F7, Coagulation factor VIIi, Gasterosteus aculeatus

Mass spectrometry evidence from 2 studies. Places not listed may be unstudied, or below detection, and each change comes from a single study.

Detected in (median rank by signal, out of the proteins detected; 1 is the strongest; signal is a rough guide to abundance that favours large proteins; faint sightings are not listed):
- body cavity fluid (Gasterosteus aculeatus with Schistocephalus solidus): no. 58 of 180 (1 study)
- body cavity fluid: no. 66 of 150 (1 study)
- gill: no. 690 of 1200 (1 study)